## ASAP2 – Arf-GAP with SH3 domain, ANK repeat and PH domain-containing protein 2 isoform a, Sus scrofa [A0A287B4V4]

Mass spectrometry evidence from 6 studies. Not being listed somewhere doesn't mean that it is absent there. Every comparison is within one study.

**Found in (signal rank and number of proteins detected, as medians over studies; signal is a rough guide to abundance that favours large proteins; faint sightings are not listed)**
* cerebral cortex; rank 1900 of 4600 (1 study)
* caudate nucleus; rank 2700 of 5100 (1 study)
* lung; rank 3100 of 6100 (1 study)
* lung; rank 3100 of 4600 (1 study)
* left atrium; rank 3600 of 5200 (1 study)
* anterior pituitary cells; rank 4000 of 6400 (1 study)
* pancreatic ductal organoids; rank 5700 of 8300 (1 study)